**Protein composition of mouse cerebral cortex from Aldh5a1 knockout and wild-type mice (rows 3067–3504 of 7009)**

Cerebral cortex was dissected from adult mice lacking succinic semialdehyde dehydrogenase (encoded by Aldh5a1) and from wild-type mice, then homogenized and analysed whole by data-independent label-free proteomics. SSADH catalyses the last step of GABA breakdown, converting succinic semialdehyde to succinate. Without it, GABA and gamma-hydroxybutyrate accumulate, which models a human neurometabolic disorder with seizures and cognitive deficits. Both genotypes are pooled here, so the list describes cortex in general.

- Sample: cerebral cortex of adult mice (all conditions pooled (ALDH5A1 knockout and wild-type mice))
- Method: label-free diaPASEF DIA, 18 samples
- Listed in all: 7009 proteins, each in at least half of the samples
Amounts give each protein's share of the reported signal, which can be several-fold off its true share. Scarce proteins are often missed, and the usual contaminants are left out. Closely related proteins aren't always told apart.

| rank | symbol | abundance (ppm) |
| --- | --- | --- |
| 3067 | Bcat2 | 44 |
| 3068 | Prkcz | 44 |
| 3069 | Ubxn2b | 44 |
| 3070 | Syt13 | 44 |
| 3071 | Nid2 | 44 |
| 3072 | Fbll1 | 44 |
| 3073 | Shtn1 | 44 |
| 3074 | Adsl | 44 |
| 3075 | Dhodh | 44 |
| 3076 | Paox | 44 |
| 3077 | Hdgfl2 | 44 |
| 3078 | Smug1 | 44 |
| 3079 | Mrpl44 | 44 |
| 3080 | Vps53 | 44 |
| 3081 | Gar1 | 44 |
| 3082 | Igbp1 | 44 |
| 3083 | RtcA | 44 |
| 3084 | Rdh11 | 44 |
| 3085 | Inppl1 | 44 |
| 3086 | Mon1a | 44 |
| 3087 | Mrps2 | 44 |
| 3088 | Chkb | 44 |
| 3089 | Prpf8 | 44 |
| 3090 | Rras2 | 44 |
| 3091 | Cpne1 | 44 |
| 3092 | Gga3 | 44 |
| 3093 | Trp53i11 | 44 |
| 3094 | Mrps9 | 44 |
| 3095 | Snx30 | 44 |
| 3096 | Ramac | 44 |
| 3097 | Cald1 | 44 |
| 3098 | Fgb | 43 |
| 3099 | Tfam | 43 |
| 3100 | Ube2v2 | 43 |
| 3101 | Celf1 | 43 |
| 3102 | Pkig | 43 |
| 3103 | Slc39a12 | 43 |
| 3104 | Pi4k2a | 43 |
| 3105 | Sap18 | 43 |
| 3106 | H1f10 | 43 |
| 3107 | Lsm2 | 43 |
| 3108 | Cdh10 | 43 |
| 3109 | Jup | 43 |
| 3110 | Snx18 | 43 |
| 3111 | Tmem132a | 43 |
| 3112 | Sez6l | 43 |
| 3113 | Cpq | 43 |
| 3114 | Flna | 43 |
| 3115 | Myadm | 43 |
| 3116 | Lrfn3 | 43 |
| 3117 | Acbd5 | 43 |
| 3118 | Fah | 43 |
| 3119 | Q9D9H8 | 43 |
| 3120 | Cpeb2 | 43 |
| 3121 | Ptpre | 43 |
| 3122 | Ppp2r2c | 43 |
| 3123 | Abcb1a | 43 |
| 3124 | Mrps15 | 43 |
| 3125 | Hax1 | 43 |
| 3126 | Tprkb | 43 |
| 3127 | Mtnd4 | 43 |
| 3128 | Ech1 | 43 |
| 3129 | Vps8 | 43 |
| 3130 | Tmub1 | 43 |
| 3131 | Pcbd2 | 43 |
| 3132 | Q8K207 | 43 |
| 3133 | Fads1 | 43 |
| 3134 | Pelp1 | 43 |
| 3135 | Nudt19 | 43 |
| 3136 | Mtx3 | 43 |
| 3137 | Nisch | 43 |
| 3138 | Oxld1 | 43 |
| 3139 | Map7d1 | 43 |
| 3140 | Sorcs2 | 43 |
| 3141 | Nid1 | 43 |
| 3142 | Ndufaf2 | 43 |
| 3143 | C4b | 43 |
| 3144 | Mrps18b | 43 |
| 3145 | Pitpnb | 43 |
| 3146 | Bace1 | 43 |
| 3147 | L2hgdh | 43 |
| 3148 | Uqcc1 | 43 |
| 3149 | Lnpep | 43 |
| 3150 | Man2c1 | 43 |
| 3151 | Mtmr12 | 43 |
| 3152 | Mrpl47 | 42 |
| 3153 | Arfip2 | 42 |
| 3154 | Vps35l | 42 |
| 3155 | Vps16 | 42 |
| 3156 | Gfod1 | 42 |
| 3157 | Cad | 42 |
| 3158 | Ablim1 | 42 |
| 3159 | Pacsin3 | 42 |
| 3160 | Hcn1 | 42 |
| 3161 | Katnal1 | 42 |
| 3162 | Uckl1 | 42 |
| 3163 | Top1 | 42 |
| 3164 | Chid1 | 42 |
| 3165 | Btf3 | 42 |
| 3166 | Iqsec3 | 42 |
| 3167 | Mrpl43 | 42 |
| 3168 | Lpin2 | 42 |
| 3169 | Slc38a1 | 42 |
| 3170 | Npl | 42 |
| 3171 | Mrpl21 | 42 |
| 3172 | Gm21992 | 42 |
| 3173 | Ubr4 | 42 |
| 3174 | Lmtk2 | 42 |
| 3175 | Nup155 | 42 |
| 3176 | Rimbp2 | 42 |
| 3177 | Slc7a11 | 42 |
| 3178 | Sirt5 | 42 |
| 3179 | Usp15 | 42 |
| 3180 | Vac14 | 42 |
| 3181 | Msi2 | 42 |
| 3182 | Agfg2 | 42 |
| 3183 | Pitpnm3 | 42 |
| 3184 | Anapc4 | 42 |
| 3185 | Htra2 | 42 |
| 3186 | Slc20a1 | 42 |
| 3187 | Tcp11l1 | 42 |
| 3188 | Snx15 | 42 |
| 3189 | Mrps18a | 42 |
| 3190 | Aacs | 42 |
| 3191 | Iba57 | 42 |
| 3192 | Bpnt2 | 42 |
| 3193 | Prex1 | 42 |
| 3194 | Rgs10 | 42 |
| 3195 | Trmt112 | 42 |
| 3196 | Nectin3 | 42 |
| 3197 | Dpp7 | 42 |
| 3198 | Hspa14 | 42 |
| 3199 | Cul1 | 42 |
| 3200 | Cacna1a | 42 |
| 3201 | Rasal2 | 42 |
| 3202 | Snw1 | 42 |
| 3203 | Eif2b5 | 42 |
| 3204 | Chmp2a | 42 |
| 3205 | Ogfr | 42 |
| 3206 | Rragc | 42 |
| 3207 | Tubgcp4 | 42 |
| 3208 | Ttc39b | 42 |
| 3209 | Ppie | 42 |
| 3210 | Fdx2 | 42 |
| 3211 | Svop | 42 |
| 3212 | Coro2b | 42 |
| 3213 | Prmt5 | 42 |
| 3214 | Hdac4 | 42 |
| 3215 | Gpt2 | 42 |
| 3216 | Mettl9 | 41 |
| 3217 | Rgma | 41 |
| 3218 | Mink1 | 41 |
| 3219 | Borcs7 | 41 |
| 3220 | Dtx3 | 41 |
| 3221 | Washc2 | 41 |
| 3222 | Ttc39c | 41 |
| 3223 | Cpt2 | 41 |
| 3224 | Pam16 | 41 |
| 3225 | Tmeff1 | 41 |
| 3226 | Pnkd | 41 |
| 3227 | Wars2 | 41 |
| 3228 | Mrpl23 | 41 |
| 3229 | Nhlrc3 | 41 |
| 3230 | Camkk1 | 41 |
| 3231 | Dip2a | 41 |
| 3232 | Bnip3l | 41 |
| 3233 | Prph | 41 |
| 3234 | Thnsl1 | 41 |
| 3235 | Pex14 | 41 |
| 3236 | Cdc5l | 41 |
| 3237 | Tns1 | 41 |
| 3238 | Ntng1 | 41 |
| 3239 | Ubl7 | 41 |
| 3240 | Fbxo3 | 41 |
| 3241 | Hook3 | 41 |
| 3242 | Rps6kb1 | 41 |
| 3243 | Tmod3 | 41 |
| 3244 | Extl2 | 41 |
| 3245 | Ankfy1 | 41 |
| 3246 | Fam13c | 41 |
| 3247 | Amfr | 41 |
| 3248 | Isoc2a | 41 |
| 3249 | Stx16 | 41 |
| 3250 | Wdr5 | 41 |
| 3251 | Grcc10 | 41 |
| 3252 | Gpr17 | 41 |
| 3253 | Tcea1 | 41 |
| 3254 | Myo1c | 41 |
| 3255 | Rbm12 | 41 |
| 3256 | Eif2b3 | 41 |
| 3257 | Abca9 | 41 |
| 3258 | Cfap418 | 41 |
| 3259 | Gopc | 41 |
| 3260 | Vps39 | 41 |
| 3261 | Snx16 | 41 |
| 3262 | Nipa1 | 41 |
| 3263 | Abcb7 | 41 |
| 3264 | Usp4 | 41 |
| 3265 | Ktn1 | 41 |
| 3266 | Ssrp1 | 41 |
| 3267 | Dennd10 | 41 |
| 3268 | Cdk5r2 | 41 |
| 3269 | Samd14 | 41 |
| 3270 | Sgsm1 | 41 |
| 3271 | Wdr44 | 41 |
| 3272 | Lrfn4 | 41 |
| 3273 | Mta2 | 41 |
| 3274 | Igsf9b | 41 |
| 3275 | Uba5 | 41 |
| 3276 | Abhd11 | 40 |
| 3277 | Gmds | 40 |
| 3278 | Rab33a | 40 |
| 3279 | Vwa8 | 40 |
| 3280 | Sart3 | 40 |
| 3281 | Vps36 | 40 |
| 3282 | Kcna1 | 40 |
| 3283 | Cmtm5 | 40 |
| 3284 | Tppp3 | 40 |
| 3285 | Cmc1 | 40 |
| 3286 | Gnal | 40 |
| 3287 | Foxk2 | 40 |
| 3288 | Cep170 | 40 |
| 3289 | Smarcc1 | 40 |
| 3290 | Sco2 | 40 |
| 3291 | Ildr2 | 40 |
| 3292 | Bcr | 40 |
| 3293 | Lysmd1 | 40 |
| 3294 | Celsr2 | 40 |
| 3295 | Ube4b | 40 |
| 3296 | Tp53rkb | 40 |
| 3297 | Ptpn1 | 40 |
| 3298 | Sord | 40 |
| 3299 | Vps18 | 40 |
| 3300 | Plcd1 | 40 |
| 3301 | R3hdm2 | 40 |
| 3302 | Nova2 | 40 |
| 3303 | Vta1 | 40 |
| 3304 | Ubtf | 40 |
| 3305 | Dhrs7b | 40 |
| 3306 | Spata2l | 40 |
| 3307 | Cd2bp2 | 40 |
| 3308 | Zpr1 | 40 |
| 3309 | Nup210 | 40 |
| 3310 | Iqgap1 | 40 |
| 3311 | Cpped1 | 40 |
| 3312 | Ubap1 | 40 |
| 3313 | Dcc | 40 |
| 3314 | Ctps1 | 40 |
| 3315 | Pomgnt2 | 40 |
| 3316 | Ddx3y | 40 |
| 3317 | Snf8 | 40 |
| 3318 | Reps2 | 40 |
| 3319 | Fam81a | 40 |
| 3320 | Hcfc1 | 40 |
| 3321 | Akt1 | 40 |
| 3322 | Cnbp | 40 |
| 3323 | Taok3 | 40 |
| 3324 | Cmtr1 | 40 |
| 3325 | Vti1a | 40 |
| 3326 | Fez1 | 40 |
| 3327 | Dnmt3a | 40 |
| 3328 | Mrpl15 | 40 |
| 3329 | Tsc22d4 | 40 |
| 3330 | Hecw2 | 40 |
| 3331 | Eif2a | 40 |
| 3332 | Msra | 40 |
| 3333 | Clstn3 | 40 |
| 3334 | Bag2 | 40 |
| 3335 | Lyplal1 | 40 |
| 3336 | Larp6 | 40 |
| 3337 | Nasp | 40 |
| 3338 | Tbc1d13 | 40 |
| 3339 | Jakmip1 | 40 |
| 3340 | Ajap1 | 39 |
| 3341 | Tomm22 | 39 |
| 3342 | Bicd2 | 39 |
| 3343 | Mtmr9 | 39 |
| 3344 | Hdac5 | 39 |
| 3345 | Elmod1 | 39 |
| 3346 | Pnma8b | 39 |
| 3347 | Ahnak | 39 |
| 3348 | Rbm10 | 39 |
| 3349 | B3glct | 39 |
| 3350 | Bltp1 | 39 |
| 3351 | Sbf2 | 39 |
| 3352 | Brox | 39 |
| 3353 | Cab39l | 39 |
| 3354 | Ythdc2 | 39 |
| 3355 | Abraxas2 | 39 |
| 3356 | Qtrt1 | 39 |
| 3357 | Agrn | 39 |
| 3358 | Aida | 39 |
| 3359 | Pqbp1 | 39 |
| 3360 | Eefsec | 39 |
| 3361 | Cdc42ep4 | 39 |
| 3362 | Pggt1b | 39 |
| 3363 | Arhgef9 | 39 |
| 3364 | Taok1 | 39 |
| 3365 | Pex11b | 39 |
| 3366 | Exoc6b | 39 |
| 3367 | Dusp15 | 39 |
| 3368 | Dhx30 | 39 |
| 3369 | Trappc13 | 39 |
| 3370 | Pdlim1 | 39 |
| 3371 | Cx3cl1 | 39 |
| 3372 | Celf3 | 39 |
| 3373 | F8a1 | 39 |
| 3374 | Carm1 | 39 |
| 3375 | Pdpr | 39 |
| 3376 | Pmm2 | 39 |
| 3377 | Commd4 | 39 |
| 3378 | Sec23b | 39 |
| 3379 | Dcakd | 39 |
| 3380 | Nop58 | 39 |
| 3381 | Foxk1 | 39 |
| 3382 | Rtn4r | 39 |
| 3383 | Nck1 | 39 |
| 3384 | Kcna6 | 39 |
| 3385 | Cdip1 | 39 |
| 3386 | Mmgt1 | 39 |
| 3387 | Pip4p1 | 39 |
| 3388 | Nt5c2 | 39 |
| 3389 | Nckipsd | 39 |
| 3390 | Arhgap26 | 39 |
| 3391 | Pkp4 | 39 |
| 3392 | Sra1 | 39 |
| 3393 | Mix23 | 39 |
| 3394 | Ccdc6 | 39 |
| 3395 | Tomm34 | 39 |
| 3396 | Chmp6 | 39 |
| 3397 | Igfbp7 | 39 |
| 3398 | Eif4enif1 | 39 |
| 3399 | Ccdc93 | 39 |
| 3400 | Usp47 | 39 |
| 3401 | Babam1 | 39 |
| 3402 | Nup93 | 39 |
| 3403 | Fam131b | 39 |
| 3404 | Dlgap2 | 39 |
| 3405 | Tmem201 | 39 |
| 3406 | Cnnm2 | 39 |
| 3407 | Nwd2 | 38 |
| 3408 | Sf1 | 38 |
| 3409 | Pitrm1 | 38 |
| 3410 | Cox17 | 38 |
| 3411 | Ssbp2 | 38 |
| 3412 | Afg3l2 | 38 |
| 3413 | Myl6b | 38 |
| 3414 | Wdr41 | 38 |
| 3415 | C1qa | 38 |
| 3416 | Stmn2 | 38 |
| 3417 | Slc30a6 | 38 |
| 3418 | Clip3 | 38 |
| 3419 | Cstf2t | 38 |
| 3420 | Osbpl6 | 38 |
| 3421 | Retreg3 | 38 |
| 3422 | Clvs1 | 38 |
| 3423 | Shfl | 38 |
| 3424 | Dnajc30 | 38 |
| 3425 | Ate1 | 38 |
| 3426 | Plekha5 | 38 |
| 3427 | Vwa1 | 38 |
| 3428 | Magi3 | 38 |
| 3429 | Setd3 | 38 |
| 3430 | Slc4a3 | 38 |
| 3431 | Dip2b | 38 |
| 3432 | Tacc1 | 38 |
| 3433 | Dgkd | 38 |
| 3434 | Cops7b | 38 |
| 3435 | Tmem11 | 38 |
| 3436 | Vars2 | 38 |
| 3437 | Hs1bp3 | 38 |
| 3438 | Hdac2 | 38 |
| 3439 | Acp6 | 38 |
| 3440 | Actmap | 38 |
| 3441 | Rbbp5 | 38 |
| 3442 | Phf6 | 38 |
| 3443 | Slitrk5 | 38 |
| 3444 | Czib | 38 |
| 3445 | Wdr20 | 38 |
| 3446 | Exoc8 | 38 |
| 3447 | Micos13 | 38 |
| 3448 | Osbpl8 | 38 |
| 3449 | Ttc9 | 38 |
| 3450 | Prpf4 | 38 |
| 3451 | Nudt5 | 38 |
| 3452 | Pigk | 38 |
| 3453 | Umps | 38 |
| 3454 | Fhit | 38 |
| 3455 | Hmga1 | 38 |
| 3456 | Ufsp2 | 38 |
| 3457 | Apba2 | 38 |
| 3458 | Smarcd1 | 38 |
| 3459 | Cpsf2 | 38 |
| 3460 | Ilk | 38 |
| 3461 | Scyl1 | 38 |
| 3462 | Cpne8 | 38 |
| 3463 | Fhl2 | 38 |
| 3464 | Tmsb15b1 | 38 |
| 3465 | Sigmar1 | 38 |
| 3466 | Smpdl3a | 38 |
| 3467 | Anpep | 38 |
| 3468 | Yif1b | 38 |
| 3469 | Exoc2 | 37 |
| 3470 | Adgra1 | 37 |
| 3471 | Abhd10 | 37 |
| 3472 | Nlgn4l | 37 |
| 3473 | Pym1 | 37 |
| 3474 | Psmb10 | 37 |
| 3475 | Brcc3 | 37 |
| 3476 | Tmem222 | 37 |
| 3477 | Ctnna1 | 37 |
| 3478 | Chd2 | 37 |
| 3479 | Top2b | 37 |
| 3480 | Diras1 | 37 |
| 3481 | Isy1 | 37 |
| 3482 | Uba6 | 37 |
| 3483 | Tdg | 37 |
| 3484 | Cacng2 | 37 |
| 3485 | Ppig | 37 |
| 3486 | Scamp4 | 37 |
| 3487 | Chmp7 | 37 |
| 3488 | Usp46 | 37 |
| 3489 | Herc4 | 37 |
| 3490 | Hmgcs2 | 37 |
| 3491 | Ssr3 | 37 |
| 3492 | Grsf1 | 37 |
| 3493 | Ddx42 | 37 |
| 3494 | Map3k5 | 37 |
| 3495 | Slc22a17 | 37 |
| 3496 | Ermp1 | 37 |
| 3497 | Camsap2 | 37 |
| 3498 | Hspa13 | 37 |
| 3499 | Ecpas | 37 |
| 3500 | Zfand1 | 37 |
| 3501 | Sec24a | 37 |
| 3502 | Exoc6 | 37 |
| 3503 | Flrt2 | 37 |
| 3504 | Dhx57 | 37 |